pbo-1 – EF-hand domain-containing protein, Caenorhabditis elegans

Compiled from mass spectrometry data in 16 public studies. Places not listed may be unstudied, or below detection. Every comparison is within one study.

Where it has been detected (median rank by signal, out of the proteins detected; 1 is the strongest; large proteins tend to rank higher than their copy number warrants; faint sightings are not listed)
  intestine [#570 of 2100 (1 study)]
  whole organism [#1900 of 4500 (5 studies, 1800 to 2900)]
  whole animal [#2100 of 5000 (3 studies, 2000 to 2800)]
  young adult [#2200 of 5200 (2 studies, 1400 to 3000)]
  whole body [#2500 of 5100 (4 studies, 1700 to 2800)]

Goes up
  insoluble protein aggregates from Caenorhabditis elegans; day 6 vs day 0, wild type: 2.3-fold (n=3)

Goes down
  whole adult C. elegans worms; day 5 vs day 1 of adulthood, wild type: 2.5-fold (n=4)

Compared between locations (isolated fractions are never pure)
  Caenorhabditis elegans; gonad vs intestine, single-worm tissue: quantified only in intestine, 1 worm (n=6)
  Caenorhabditis elegans; gonad vs intestine, tissue pooled from five worms: quantified only in intestine, 5 worms (n=4)
  Caenorhabditis elegans; gonad vs intestine: quantified only in intestine (n=3)